# ife-4 (Eukaryotic translation initiation factor 4E-4), Caenorhabditis elegans

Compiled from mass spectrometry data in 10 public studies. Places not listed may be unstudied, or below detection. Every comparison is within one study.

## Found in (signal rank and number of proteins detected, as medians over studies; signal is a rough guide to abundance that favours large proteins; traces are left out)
• L4 larva: rank 2500 of 6000 (1 study)
• whole body: rank 2700 of 5100 (5 studies, 2400 to 3200)
• whole organism: rank 3400 of 5200 (2 studies, 3200 to 3500)
• young adult: rank 3500 of 5400 (1 study)

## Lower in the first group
• added Sip1 vs no added chaperone — soluble fraction of lysate from non-synchronized hsp-17 deletion Caenorhabditis elegans heated at 37 °C — 1.8× (n=4)

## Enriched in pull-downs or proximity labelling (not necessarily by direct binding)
• TurboID::NPP-14 pull-down vs TurboID::PIE-1 3'UTR control — TurboID proximity-labelling pull-downs from adult Caenorhabditis elegans — 3.2× (n=3)
• UV-crosslinked vs non-crosslinked oligo(dT) capture, wild type — oligo(dT) pull-downs from young adult wild-type Caenorhabditis elegans worms — quantified only in WT crosslinked (n=2)
• UV-crosslinked vs non-crosslinked oligo(dT) capture, vhl-1(ok161) mutant — oligo(dT) pull-downs from young adult vhl-1(ok161) mutant Caenorhabditis elegans worms — quantified only in vhl-1 crosslinked (n=2)